DUF4374 domain-containing protein (BT_2064), Bacteroides thetaiotaomicron

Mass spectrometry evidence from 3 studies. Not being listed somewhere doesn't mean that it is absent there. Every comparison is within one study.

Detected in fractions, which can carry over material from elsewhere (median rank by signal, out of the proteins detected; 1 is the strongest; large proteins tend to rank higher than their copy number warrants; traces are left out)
- cultured cells, membranes: no. 600 of 3200 (1 study)

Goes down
- mucin vs glucose as sole carbon source — Bacteroides thetaiotaomicron VPI-5482 cultures in minimal medium — 6.3-fold (n=3)
- yeast protein vs glucose as sole carbon source — Bacteroides thetaiotaomicron VPI-5482 cultures in minimal medium — 20-fold (n=3)
- glucose-6-phosphate dehydrogenase (BT1221) deletion vs wild type — outer membrane vesicles from cultures of Bacteroides thetaiotaomicron VPI-5482 — 1.5-fold (n=5)